Cytochrome-c oxidase (TCDM_01197), Trypanosoma cruzi

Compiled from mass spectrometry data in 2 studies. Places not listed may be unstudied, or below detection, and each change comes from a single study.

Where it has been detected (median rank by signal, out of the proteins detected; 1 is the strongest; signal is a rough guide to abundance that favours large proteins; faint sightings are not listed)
- cultured cells (Trypanosoma cruzi with Rattus norvegicus)	no. 770 of 3100 (1 study)
- cultured cells	no. 840 of 3400 (2 studies, 580 to 1100)

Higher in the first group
- metacyclic trypomastigotes vs epimastigotes [Trypanosoma cruzi Sylvio X10 metacyclic trypomastigotes purified from culture vs Trypanosoma cruzi Sylvio X10 epimastigotes from axenic culture]: 2.1x (n=4)
- amastigotes vs epimastigotes [Trypanosoma cruzi Sylvio X10 amastigotes purified from infected H9-C2 cardiomyocyte cultures vs Trypanosoma cruzi Sylvio X10 epimastigotes from axenic culture]: 1.6x (n=4)